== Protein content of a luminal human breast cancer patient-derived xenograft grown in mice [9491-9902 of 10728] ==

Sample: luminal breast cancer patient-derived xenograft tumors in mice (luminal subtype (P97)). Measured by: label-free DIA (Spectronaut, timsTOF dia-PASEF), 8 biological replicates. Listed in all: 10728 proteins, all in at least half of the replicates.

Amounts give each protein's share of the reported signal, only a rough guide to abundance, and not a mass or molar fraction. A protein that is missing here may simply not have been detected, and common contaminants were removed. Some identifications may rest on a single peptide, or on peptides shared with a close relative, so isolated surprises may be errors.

rank	gene	organism	share (ppm)	detected in
9491	Cd248	Mus musculus	1.6	8/8
9492	SAA1/SAA2	Homo sapiens	1.6	8/8
9493	Gcsh	Mus musculus	1.6	8/8
9494	Mvb12a	Mus musculus	1.6	8/8
9495	Diablo	Mus musculus	1.6	8/8
9496	UNC13D	Homo sapiens	1.6	8/8
9497	Aldh1a3	Mus musculus	1.6	8/8
9498	Stk38	Mus musculus	1.6	7/8
9499	RWDD3	Homo sapiens	1.6	8/8
9500	Exosc3	Mus musculus	1.6	8/8
9501	Mfn2	Mus musculus	1.6	8/8
9502	WDR83	Homo sapiens	1.6	8/8
9503	PRR15L	Homo sapiens	1.6	8/8
9504	FOXJ2	Homo sapiens	1.6	8/8
9505	VPS13C	Homo sapiens	1.6	8/8
9506	Wdr81	Mus musculus	1.6	8/8
9507	GTF3C6	Homo sapiens	1.6	8/8
9508	CRELD1	Homo sapiens	1.6	8/8
9509	Hacd3	Mus musculus	1.6	8/8
9510	TNIK	Homo sapiens	1.6	8/8
9511	PRKX	Homo sapiens	1.6	8/8
9512	LIPT2	Homo sapiens	1.6	8/8
9513	Kif15	Mus musculus	1.6	8/8
9514	Bpnt2	Mus musculus	1.6	8/8
9515	Pnpt1	Mus musculus	1.6	5/8
9516	LIMD2	Homo sapiens	1.6	7/8
9517	MED11	Homo sapiens	1.6	8/8
9518	Reps1	Mus musculus	1.5	7/8
9519	LRP10	Homo sapiens	1.5	8/8
9520	Dph6	Mus musculus	1.5	8/8
9521	SORBS1	Homo sapiens	1.5	8/8
9522	OBI1	Homo sapiens	1.5	7/8
9523	Celsr1	Mus musculus	1.5	8/8
9524	Ociad1	Mus musculus	1.5	8/8
9525	ATP23	Homo sapiens	1.5	8/8
9526	NDUFC1	Homo sapiens	1.5	8/8
9527	MPZL2	Homo sapiens	1.5	8/8
9528	APLF	Homo sapiens	1.5	7/8
9529	Arid5b	Mus musculus	1.5	8/8
9530	ZMYM1	Homo sapiens	1.5	8/8
9531	Spast	Mus musculus	1.5	8/8
9532	Eif3i	Mus musculus	1.5	8/8
9533	BRCA2	Homo sapiens	1.5	8/8
9534	Ndufa5	Mus musculus	1.5	8/8
9535	Xrcc1	Mus musculus	1.5	8/8
9536	Inppl1	Mus musculus	1.5	8/8
9537	SKP2	Homo sapiens	1.5	8/8
9538	CHPF2	Homo sapiens	1.5	8/8
9539	Heatr3	Mus musculus	1.5	8/8
9540	Tbl1xr1	Mus musculus	1.5	8/8
9541	SDCCAG8	Homo sapiens	1.5	8/8
9542	Mrpl46	Mus musculus	1.5	6/8
9543	Kpna6	Mus musculus	1.5	8/8
9544	DMAC2	Homo sapiens	1.5	7/8
9545	RTTN	Homo sapiens	1.5	7/8
9546	ZNF428	Homo sapiens	1.5	8/8
9547	Pex19	Mus musculus	1.5	8/8
9548	TERF1	Homo sapiens	1.5	8/8
9549	Zfp91	Mus musculus	1.5	8/8
9550	NUDT7	Homo sapiens	1.5	8/8
9551	SLC25A29	Homo sapiens	1.5	8/8
9552	LIAS	Homo sapiens	1.5	8/8
9553	Mrfap1	Mus musculus	1.5	8/8
9554	Cd276	Mus musculus	1.5	8/8
9555	Wdr6	Mus musculus	1.5	8/8
9556	N4bp1	Mus musculus	1.5	7/8
9557	Os9	Mus musculus	1.5	8/8
9558	CBLL1	Homo sapiens	1.5	8/8
9559	Ttc33	Mus musculus	1.5	8/8
9560	MRPL35	Homo sapiens	1.5	8/8
9561	EEF1AKMT1	Homo sapiens	1.5	8/8
9562	PEX10	Homo sapiens	1.5	8/8
9563	Cwc27	Mus musculus	1.5	8/8
9564	Adam9	Mus musculus	1.5	8/8
9565	DCLRE1C	Homo sapiens	1.5	8/8
9566	Rwdd1	Mus musculus	1.5	8/8
9567	Apoc4	Mus musculus	1.5	8/8
9568	Mrpl23	Mus musculus	1.5	8/8
9569	Nnmt	Mus musculus	1.5	8/8
9570	Appl1	Mus musculus	1.5	8/8
9571	Msh2	Mus musculus	1.5	8/8
9572	Ythdf2	Mus musculus	1.5	8/8
9573	Ppp2r5a	Mus musculus	1.5	7/8
9574	Mtor	Mus musculus	1.5	8/8
9575	Parg	Mus musculus	1.5	8/8
9576	MT-CO3	Homo sapiens	1.5	8/8
9577	Nol3	Mus musculus	1.5	8/8
9578	JOSD2	Homo sapiens	1.5	6/8
9579	SCLT1	Homo sapiens	1.5	8/8
9580	Celf1	Mus musculus	1.5	8/8
9581	Asap1	Mus musculus	1.4	8/8
9582	PKIB	Homo sapiens	1.4	8/8
9583	Gsk3a	Mus musculus	1.4	8/8
9584	Dck	Mus musculus	1.4	8/8
9585	TGIF2	Homo sapiens	1.4	8/8
9586	Rab23	Mus musculus	1.4	7/8
9587	Sdhc	Mus musculus	1.4	8/8
9588	HSD11B2	Homo sapiens	1.4	8/8
9589	Prpf6	Mus musculus	1.4	8/8
9590	Nedd1	Mus musculus	1.4	8/8
9591	Avil	Mus musculus	1.4	8/8
9592	FAM13A	Homo sapiens	1.4	8/8
9593	ERBB3	Homo sapiens	1.4	8/8
9594	RAP1GAP	Homo sapiens	1.4	8/8
9595	Tent4b	Mus musculus	1.4	8/8
9596	SERTAD4	Homo sapiens	1.4	8/8
9597	Pak1ip1	Mus musculus	1.4	8/8
9598	Psip1	Mus musculus	1.4	8/8
9599	Ptms	Mus musculus	1.4	8/8
9600	HENMT1	Homo sapiens	1.4	5/8
9601	MAML3	Homo sapiens	1.4	6/8
9602	Recql4	Mus musculus	1.4	6/8
9603	COPS9	Homo sapiens	1.4	8/8
9604	Acad10	Mus musculus	1.4	8/8
9605	LIPT1	Homo sapiens	1.4	8/8
9606	ERF	Homo sapiens	1.4	8/8
9607	DENND4B	Homo sapiens	1.4	8/8
9608	AGPAT4	Homo sapiens	1.4	8/8
9609	GET1	Homo sapiens	1.4	8/8
9610	NFKBIE	Homo sapiens	1.4	8/8
9611	RNASEH1	Homo sapiens	1.4	8/8
9612	Habp2	Mus musculus	1.4	8/8
9613	St3gal6	Mus musculus	1.4	8/8
9614	Dph5	Mus musculus	1.4	8/8
9615	NR3C2	Homo sapiens	1.4	6/8
9616	Ubxn1	Mus musculus	1.4	8/8
9617	Stk4	Mus musculus	1.4	8/8
9618	FAM89B	Homo sapiens	1.4	8/8
9619	ZNF277	Homo sapiens	1.4	8/8
9620	ANTXR2	Homo sapiens	1.4	8/8
9621	Casp9	Mus musculus	1.4	8/8
9622	Maob	Mus musculus	1.4	8/8
9623	EEPD1	Homo sapiens	1.4	8/8
9624	PSD4	Homo sapiens	1.4	8/8
9625	Xrn1	Mus musculus	1.4	8/8
9626	Smad4	Mus musculus	1.4	8/8
9627	TMOD1	Homo sapiens	1.4	8/8
9628	Nop9	Mus musculus	1.4	8/8
9629	HILPDA	Homo sapiens	1.4	8/8
9630	Smarcc1	Mus musculus	1.4	8/8
9631	Mgst1	Mus musculus	1.4	8/8
9632	SMG6	Homo sapiens	1.4	8/8
9633	PEDS1	Homo sapiens	1.4	8/8
9634	DDX6	Homo sapiens	1.4	8/8
9635	Wdfy4	Mus musculus	1.4	8/8
9636	Mup2	Mus musculus	1.4	7/8
9637	Vdac1	Mus musculus	1.4	8/8
9638	Cfap36	Mus musculus	1.4	7/8
9639	TULP4	Homo sapiens	1.4	7/8
9640	Krt7	Mus musculus	1.4	8/8
9641	Tubg1	Mus musculus	1.4	7/8
9642	CYTH1	Homo sapiens	1.4	8/8
9643	Nfkb1	Mus musculus	1.4	8/8
9644	Sec13	Mus musculus	1.4	8/8
9645	IFRD1	Homo sapiens	1.4	8/8
9646	Csnk1d	Mus musculus	1.4	7/8
9647	Vps37b	Mus musculus	1.4	8/8
9648	UBE3D	Homo sapiens	1.4	8/8
9649	ZCCHC10	Homo sapiens	1.4	7/8
9650	DIPK2A	Homo sapiens	1.4	8/8
9651	Lpcat2	Mus musculus	1.4	8/8
9652	Atp9b	Mus musculus	1.4	5/8
9653	TCF7L2	Homo sapiens	1.4	8/8
9654	Morc3	Mus musculus	1.4	8/8
9655	GPN3	Homo sapiens	1.4	8/8
9656	Atxn1	Mus musculus	1.4	7/8
9657	ABRAXAS1	Homo sapiens	1.4	8/8
9658	TULP3	Homo sapiens	1.4	8/8
9659	Api5	Mus musculus	1.4	8/8
9660	GAB3	Homo sapiens	1.4	5/8
9661	Znf346	Mus musculus	1.4	8/8
9662	MCF2L	Homo sapiens	1.4	8/8
9663	Thg1l	Mus musculus	1.4	8/8
9664	Gca	Mus musculus	1.4	8/8
9665	Aebp2	Mus musculus	1.4	7/8
9666	TOP3A	Homo sapiens	1.4	8/8
9667	Q9CYI0	Mus musculus	1.3	8/8
9668	GPBP1L1	Homo sapiens	1.3	8/8
9669	ARHGAP27	Homo sapiens	1.3	8/8
9670	Itgb3	Mus musculus	1.3	8/8
9671	Mrps34	Mus musculus	1.3	7/8
9672	Baiap2	Mus musculus	1.3	8/8
9673	Gpatch11	Mus musculus	1.3	8/8
9674	Med1	Mus musculus	1.3	8/8
9675	Mon2	Mus musculus	1.3	8/8
9676	Surf6	Mus musculus	1.3	8/8
9677	Prim2	Mus musculus	1.3	8/8
9678	Fto	Mus musculus	1.3	8/8
9679	Ddx56	Mus musculus	1.3	8/8
9680	Brsk2	Mus musculus	1.3	8/8
9681	Ephx2	Mus musculus	1.3	8/8
9682	LSP1	Homo sapiens	1.3	4/8
9683	Llgl1	Mus musculus	1.3	8/8
9684	KANSL2	Homo sapiens	1.3	8/8
9685	CERCAM	Homo sapiens	1.3	8/8
9686	Mrpl11	Mus musculus	1.3	8/8
9687	SH3BGR	Homo sapiens	1.3	8/8
9688	CRCP	Homo sapiens	1.3	6/8
9689	ARHGEF10	Homo sapiens	1.3	8/8
9690	Suclg2	Mus musculus	1.3	8/8
9691	Chd6	Mus musculus	1.3	8/8
9692	IYD	Homo sapiens	1.3	5/8
9693	Znrf2	Mus musculus	1.3	8/8
9694	Brox	Mus musculus	1.3	8/8
9695	Ldah	Mus musculus	1.3	8/8
9696	Vamp3	Mus musculus	1.3	8/8
9697	KLHL36	Homo sapiens	1.3	5/8
9698	Pcid2	Mus musculus	1.3	8/8
9699	Sccpdh	Mus musculus	1.3	7/8
9700	LMTK2	Homo sapiens	1.3	7/8
9701	Timm10b	Mus musculus	1.3	8/8
9702	DZIP1L	Homo sapiens	1.3	7/8
9703	Ank2	Mus musculus	1.3	8/8
9704	Limch1	Mus musculus	1.3	6/8
9705	Trmt6	Mus musculus	1.3	8/8
9706	Psph	Mus musculus	1.3	8/8
9707	FBXO42	Homo sapiens	1.3	8/8
9708	TSPAN6	Homo sapiens	1.3	7/8
9709	Tnk1	Mus musculus	1.3	6/8
9710	Cux1	Mus musculus	1.3	8/8
9711	Six4	Mus musculus	1.3	8/8
9712	YOD1	Homo sapiens	1.3	5/8
9713	SMOX	Homo sapiens	1.3	8/8
9714	Ints12	Mus musculus	1.3	8/8
9715	COL1A1	Homo sapiens	1.3	7/8
9716	C5orf63	Homo sapiens	1.3	8/8
9717	Pamr1	Mus musculus	1.3	8/8
9718	ZNF292	Homo sapiens	1.3	8/8
9719	Synrg	Mus musculus	1.3	8/8
9720	Ncoa5	Mus musculus	1.3	4/8
9721	Crtc2	Mus musculus	1.3	8/8
9722	Mrpl16	Mus musculus	1.3	8/8
9723	Ndufv3	Mus musculus	1.3	8/8
9724	DOCK11	Homo sapiens	1.3	8/8
9725	SCAND1	Homo sapiens	1.3	6/8
9726	Casp12	Mus musculus	1.3	8/8
9727	Crk	Mus musculus	1.3	8/8
9728	STEAP4	Homo sapiens	1.3	8/8
9729	Samsn1	Mus musculus	1.3	8/8
9730	Kpna1	Mus musculus	1.2	6/8
9731	PIGN	Homo sapiens	1.2	7/8
9732	Oasl1	Mus musculus	1.2	8/8
9733	BLTP2	Homo sapiens	1.2	8/8
9734	Ralgapa2	Mus musculus	1.2	6/8
9735	Tmlhe	Mus musculus	1.2	8/8
9736	Higd1a	Mus musculus	1.2	8/8
9737	Nup107	Mus musculus	1.2	8/8
9738	Osbpl9	Mus musculus	1.2	8/8
9739	SHQ1	Homo sapiens	1.2	8/8
9740	Fktn	Mus musculus	1.2	4/8
9741	Swi5	Mus musculus	1.2	7/8
9742	Rer1	Mus musculus	1.2	8/8
9743	RHOD	Homo sapiens	1.2	7/8
9744	Q9CRC3	Mus musculus	1.2	8/8
9745	Ubxn7	Mus musculus	1.2	7/8
9746	Chaf1b	Mus musculus	1.2	8/8
9747	Ptpn12	Mus musculus	1.2	8/8
9748	CD55	Homo sapiens	1.2	5/8
9749	MIB2	Homo sapiens	1.2	8/8
9750	Tnpo2	Mus musculus	1.2	4/8
9751	Ppp2r2d	Mus musculus	1.2	8/8
9752	ZNF780A	Homo sapiens	1.2	8/8
9753	ZNF3	Homo sapiens	1.2	8/8
9754	BTBD10	Homo sapiens	1.2	8/8
9755	TPPP	Homo sapiens	1.2	5/8
9756	Herc2	Mus musculus	1.2	6/8
9757	Tmed5	Mus musculus	1.2	8/8
9758	SLC7A11	Homo sapiens	1.2	8/8
9759	Psma2	Mus musculus	1.2	8/8
9760	KANSL3	Homo sapiens	1.2	8/8
9761	DOP1A	Homo sapiens	1.2	8/8
9762	Tox4	Mus musculus	1.2	8/8
9763	Arfgef2	Mus musculus	1.2	8/8
9764	Pank4	Mus musculus	1.2	8/8
9765	TET2	Homo sapiens	1.2	6/8
9766	MELK	Homo sapiens	1.2	8/8
9767	Aar2	Mus musculus	1.2	4/8
9768	Endog	Mus musculus	1.2	8/8
9769	Agfg2	Mus musculus	1.2	8/8
9770	Pdcl	Mus musculus	1.2	5/8
9771	F11r	Mus musculus	1.2	8/8
9772	LMBRD2	Homo sapiens	1.2	8/8
9773	SRGAP1	Homo sapiens	1.2	8/8
9774	Mak16	Mus musculus	1.2	7/8
9775	MKNK1	Homo sapiens	1.2	8/8
9776	Mia2	Mus musculus	1.2	8/8
9777	FABP7	Homo sapiens	1.2	4/8
9778	ZFHX3	Homo sapiens	1.2	8/8
9779	Lrch3	Mus musculus	1.2	8/8
9780	Med6	Mus musculus	1.2	8/8
9781	St7	Mus musculus	1.2	8/8
9782	Exosc6	Mus musculus	1.2	7/8
9783	Ctr9	Mus musculus	1.2	8/8
9784	Ptpra	Mus musculus	1.2	8/8
9785	DOLPP1	Homo sapiens	1.2	8/8
9786	Armc6	Mus musculus	1.2	8/8
9787	NHS	Homo sapiens	1.2	5/8
9788	UIMC1	Homo sapiens	1.2	8/8
9789	FOSL2	Homo sapiens	1.2	8/8
9790	Ppox	Mus musculus	1.2	8/8
9791	Rbm47	Mus musculus	1.2	8/8
9792	SPAG5	Homo sapiens	1.2	8/8
9793	Egln1	Mus musculus	1.2	8/8
9794	Spart	Mus musculus	1.2	8/8
9795	PGAM2	Homo sapiens	1.2	4/8
9796	SKA1	Homo sapiens	1.2	7/8
9797	BCL7B	Homo sapiens	1.2	8/8
9798	Pklr	Mus musculus	1.2	8/8
9799	Memo1	Mus musculus	1.2	8/8
9800	Sdr16c5	Mus musculus	1.2	8/8
9801	Nop58	Mus musculus	1.2	8/8
9802	Ado	Mus musculus	1.2	8/8
9803	IMMP2L	Homo sapiens	1.2	7/8
9804	CLTCL1	Homo sapiens	1.2	8/8
9805	Kif3a	Mus musculus	1.2	6/8
9806	Mrpl14	Mus musculus	1.2	8/8
9807	THAP4	Homo sapiens	1.2	8/8
9808	Inpp5b	Mus musculus	1.2	8/8
9809	CES2	Homo sapiens	1.2	7/8
9810	MRFAP1L2	Homo sapiens	1.2	8/8
9811	Ifitm2	Mus musculus	1.2	8/8
9812	Vps51	Mus musculus	1.2	8/8
9813	NEK3	Homo sapiens	1.2	8/8
9814	Hectd1	Mus musculus	1.1	6/8
9815	Sfxn2	Mus musculus	1.1	8/8
9816	Rgl2	Mus musculus	1.1	8/8
9817	Prp4k	Mus musculus	1.1	8/8
9818	GCNT1	Homo sapiens	1.1	8/8
9819	KIFC3	Homo sapiens	1.1	8/8
9820	WNK4	Homo sapiens	1.1	8/8
9821	Cd81	Mus musculus	1.1	8/8
9822	Pgs1	Mus musculus	1.1	8/8
9823	NEK1	Homo sapiens	1.1	8/8
9824	DBNDD1	Homo sapiens	1.1	8/8
9825	Mycbp2	Mus musculus	1.1	4/8
9826	Hyal1	Mus musculus	1.1	8/8
9827	Vps54	Mus musculus	1.1	8/8
9828	PLA2G6	Homo sapiens	1.1	7/8
9829	Exosc1	Mus musculus	1.1	8/8
9830	Tex10	Mus musculus	1.1	8/8
9831	LAMB3	Homo sapiens	1.1	4/8
9832	Eno2	Mus musculus	1.1	8/8
9833	RPS6KC1	Homo sapiens	1.1	8/8
9834	Cnot3	Mus musculus	1.1	8/8
9835	ZNG1C/ZNG1E	Homo sapiens	1.1	8/8
9836	Etnppl	Mus musculus	1.1	8/8
9837	Ptprj	Mus musculus	1.1	8/8
9838	C5ar1	Mus musculus	1.1	7/8
9839	SH2B1	Homo sapiens	1.1	8/8
9840	GPRC5C	Homo sapiens	1.1	8/8
9841	Kat7	Mus musculus	1.1	5/8
9842	FADD	Homo sapiens	1.1	8/8
9843	Utp14a	Mus musculus	1.1	8/8
9844	CERS4	Homo sapiens	1.1	8/8
9845	Ebna1bp2	Mus musculus	1.1	8/8
9846	Reg3b	Mus musculus	1.1	7/8
9847	MIS18BP1	Homo sapiens	1.1	7/8
9848	Adgre1	Mus musculus	1.1	8/8
9849	Abhd12	Mus musculus	1.1	5/8
9850	ORC1	Homo sapiens	1.1	8/8
9851	Chmp2a	Mus musculus	1.1	7/8
9852	IFT43	Homo sapiens	1.1	8/8
9853	Rabep1	Mus musculus	1.1	8/8
9854	Rnf40	Mus musculus	1.1	8/8
9855	Cdkn2aip	Mus musculus	1.1	8/8
9856	XDH	Homo sapiens	1.1	8/8
9857	Steap4	Mus musculus	1.1	8/8
9858	Nkiras2	Mus musculus	1.1	8/8
9859	Arhgef12	Mus musculus	1.1	8/8
9860	C1orf43	Homo sapiens	1.1	8/8
9861	Ddhd2	Mus musculus	1.1	8/8
9862	SLC35C2	Homo sapiens	1.1	8/8
9863	Tmem168	Mus musculus	1.1	8/8
9864	CASP9	Homo sapiens	1.1	8/8
9865	Impact	Mus musculus	1.1	8/8
9866	PLXNA3	Homo sapiens	1.1	8/8
9867	Gabpa	Mus musculus	1.1	5/8
9868	Napsa	Mus musculus	1.1	8/8
9869	Gnpat	Mus musculus	1.1	8/8
9870	Stambp	Mus musculus	1.1	8/8
9871	FHIP2B	Homo sapiens	1.1	8/8
9872	Champ1	Mus musculus	1.1	7/8
9873	Micos13	Mus musculus	1.1	7/8
9874	Utp15	Mus musculus	1.1	8/8
9875	POTEJ	Homo sapiens	1.1	5/8
9876	Mdm4	Mus musculus	1.1	8/8
9877	Pcyt2	Mus musculus	1.1	8/8
9878	Tatdn1	Mus musculus	1.1	8/8
9879	Krtcap2	Mus musculus	1.1	8/8
9880	Aatf	Mus musculus	1.1	8/8
9881	SH3YL1	Homo sapiens	1.1	8/8
9882	Ltn1	Mus musculus	1.1	7/8
9883	Myadm	Mus musculus	1.1	8/8
9884	Ahctf1	Mus musculus	1.1	8/8
9885	Tjap1	Mus musculus	1.1	8/8
9886	PLEKHF1	Homo sapiens	1.1	7/8
9887	RAP1GAP2	Homo sapiens	1.1	8/8
9888	Ppp1r13l	Mus musculus	1.1	8/8
9889	Msto1	Mus musculus	1.1	8/8
9890	Slc9a1	Mus musculus	1.1	8/8
9891	RRAGB	Homo sapiens	1.1	8/8
9892	Zfp36l2	Mus musculus	1.1	7/8
9893	CELSR2	Homo sapiens	1.1	8/8
9894	Med4	Mus musculus	1.1	8/8
9895	Atg5	Mus musculus	1.1	8/8
9896	Mcat	Mus musculus	1.1	8/8
9897	Raf1	Mus musculus	1.1	7/8
9898	Dkk3	Mus musculus	1.1	8/8
9899	Rfc4	Mus musculus	1.1	8/8
9900	USP32	Homo sapiens	1.1	8/8
9901	Dock9	Mus musculus	1.1	8/8
9902	Myl4	Mus musculus	1.1	8/8